== Rattus norvegicus Fuca1 – Tissue alpha-L-fucosidase [P17164] ==

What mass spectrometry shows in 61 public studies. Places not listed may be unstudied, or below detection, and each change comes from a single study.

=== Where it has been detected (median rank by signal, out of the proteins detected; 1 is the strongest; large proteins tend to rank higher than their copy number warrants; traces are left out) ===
• Sertoli cells; #220 of 4400 (1 study)
• spermatids; #320 of 4200 (1 study)
• spermatocytes; #350 of 4300 (1 study)
• urine; #260 of 1900 (1 study)
• cerebrospinal fluid; #200 of 990 (1 study)
• testis; #360 of 3000 (4 studies, 270 to 620)
• bone marrow mesenchymal stromal cells; #590 of 7300 (1 study)
• atrial cardiomyocytes; #520 of 4400 (1 study)
• intestinal fluid; #190 of 480 (1 study)
• kidney tubules; #780 of 5900 (1 study)
• ovary; #580 of 2400 (1 study)
• kidney; #790 of 4000 (6 studies, 500 to 1200)
• INS-1 832/13 cells; #720 of 3200 (1 study)
• INS-1E cells; #1400 of 10000 (1 study)
• cardiomyocyte-neuron co-culture; #700 of 2500 (1 study)
• R28 cells; #930 of 4200 (1 study)
• glomerulus; #1200 of 6200 (1 study)
• PC12 cells; #1000 of 3900 (1 study)
• NR8383 cells; #1000 of 3700 (2 studies, 880 to 1100)
• prostate; #1100 of 3900 (1 study)
• INS-1 cells; #1200 of 5000 (1 study)
• oligodendrocyte precursor cells; #1100 of 3400 (1 study)
• cardiomyocytes; #1300 of 4000 (3 studies, 840 to 1500)
• colon; #960 of 1800 (1 study)
• C6 cells; #830 of 1300 (1 study)
• NR8383 macrophages; #900 of 1300 (1 study)
• cultured neuronal cells; #2100 of 6300 (1 study)
• spinal cord; #2100 of 5500 (4 studies, 310 to 3400)
• cortical neurons; #1600 of 3300 (2 studies, 1300 to 1900)
• lung; #2100 of 5100 (3 studies, 1700 to 2600)
• cardiac fibroblasts; #1600 of 2800 (1 study)
• trigeminal ganglion; #2100 of 4800 (1 study)
• neurointermediate lobe of pituitary; #2700 of 7400 (2 studies, 2600 to 2800)
• submandibular gland; #2100 of 4700 (1 study)
• thymus; #2000 of 3800 (1 study)
• liver; #2200 of 3800 (6 studies, 1500 to 2600)
• spleen; #1800 of 2600 (1 study)
• brain; #2700 of 5400 (2 studies, 1600 to 3800)
• astrocytes; #2200 of 3700 (1 study)
• RCS cells; #2300 of 3400 (1 study)
• hippocampus; #3800 of 8000 (3 studies, 3000 to 5400)
• cerebellar white matter; #3000 of 4900 (1 study)
• frontal cortex; #3500 of 6700 (1 study)
• heart primordium; #3700 of 7200 (1 study)
• heart; #3600 of 5700 (2 studies, 3100 to 4000)
• cerebellum molecular layer; #3500 of 5100 (1 study)
• primitive heart tube; #4800 of 7100 (1 study)

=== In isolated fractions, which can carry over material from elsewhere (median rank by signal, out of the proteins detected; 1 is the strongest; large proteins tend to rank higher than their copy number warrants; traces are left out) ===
• INS-1E cells, membranes; #730 of 9300 (1 study)
• cardiomyocytes, membranes and myofilaments; #400 of 1500 (1 study)
• L6 myoblasts, membranes; #1800 of 6200 (1 study)
• INS-1E cells, nucleus; #2200 of 9300 (1 study)

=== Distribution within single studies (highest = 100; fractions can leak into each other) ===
• testis 100, kidney 44, lung 6, spleen 6, down to heart 2
• testis 100, kidney 54, skeletal muscle 16, lung 14
• fractions of INS-1E cells: membranes 100, whole 54, nucleus 29, cytoplasm 4

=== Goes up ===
• hypoxia-ischemia with placebo vs sham surgery, in right brain hemisphere of postnatal day 7 Wistar rat pups: 1.8-fold (n=12)
• MCAO with 7 days reperfusion vs sham, in right cerebral cortex of adult rats: 3.3-fold (n=4)
• 3 days of differentiation vs undifferentiated myoblasts, in membrane-enriched fraction of rat L6 myoblast cell line differentiated into myotubes: 2.3-fold (n=3)
• 7-day myotubes vs undifferentiated myoblasts, in membrane-enriched fraction of rat L6 myoblast cell line differentiated into myotubes: 2.5-fold (n=3)
• BAC-LRRK2 G2019S vs wild type, in urine of rats: 2-fold (n=8)

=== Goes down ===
• angiotumoroid (tumor cells plus microvascular fragments) vs microvascular fragment spheroid, in angiotumoroids of primary rat breast tumor cells co-cultured with adipose-derived microvascular fragments in low-attachment culture vs spheroids of rat adipose-derived microvascular fragments grown in low-attachment culture: 1.9-fold (n=4)
• bile acid diet (1% w/w, 10 days) vs control diet, in colonic epithelial cells isolated from male Wistar Munich rats: 1.5-fold (n=5)

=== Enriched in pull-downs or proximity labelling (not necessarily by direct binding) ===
• UV crosslinking vs no UV, after pacSph labelling, in streptavidin pull-downs of pacSph-labelled sphingolipid-protein complexes from Sgpl1-knockout rat Ins1E cells: 6.9-fold (n=4, technical repeats)

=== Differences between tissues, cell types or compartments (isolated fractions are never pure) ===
• cytoplasm vs total lysate, in Rattus norvegicus INS-1E cells: 17-fold lower (n=3)
• membrane fraction vs total lysate, in Rattus norvegicus INS-1E cells: 1.5-fold higher (n=3)
• nucleus vs total lysate, in Rattus norvegicus INS-1E cells: 1.9-fold lower (n=3)
• kidney vs lung, in Rattus norvegicus: 7.4-fold higher (n=8, technical repeats)
• kidney vs liver, in Rattus norvegicus: 3.7-fold higher (n=3)
• tubules vs glomeruli, after ex vivo perifusion, in Rattus norvegicus: 2.3-fold higher (n=3)
• lung vs kidney, in Rattus norvegicus: 4.1-fold lower (n=4)
• leg muscle vs kidney, in Rattus norvegicus: 3.1-fold lower (n=4)
• testis vs liver, both fresh frozen, in Rattus norvegicus: 11-fold higher (n=4)
• testis vs kidney, in Rattus norvegicus: 1.9-fold higher (n=4)
• testis vs liver, in Rattus norvegicus: 5.4-fold higher (n=3)